Actin-depolymerizing factor 10 (ADF10), Arabidopsis thaliana

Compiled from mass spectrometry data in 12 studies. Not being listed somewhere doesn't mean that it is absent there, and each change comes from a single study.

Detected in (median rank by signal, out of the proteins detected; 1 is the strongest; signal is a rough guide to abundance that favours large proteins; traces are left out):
• seedling | rank 1100 of 5800 (5 studies, 500 to 3800)
• root | rank 2300 of 6600 (5 studies, 730 to 3800)

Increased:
• seeds of Arabidopsis thaliana accession Col-0; imbibed (48 h) vs after-ripened seeds, monosomal fraction: quantified only in Col IM mono (n=3)
• Arabidopsis thaliana Col-0 plants; nitrogen starvation vs control with nitrogen: 3-fold (n=4)

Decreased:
• seeds of Arabidopsis thaliana accession Cvi-0 vs seeds of Arabidopsis thaliana accession Col-0; Cvi-0 vs Col-0, imbibed seeds, polysomal fraction: 2.4-fold (n=3)
• Arabidopsis thaliana Col-0 plants; carbon starvation vs control with carbon: 1.6-fold (n=4)
• Arabidopsis thaliana plants; carbon starvation vs control with carbon, in atg7 knockout: 2.1-fold (n=4)
• Arabidopsis thaliana plants; carbon starvation vs control with carbon, in atg8 nine-gene mutant: 1.7-fold (n=4)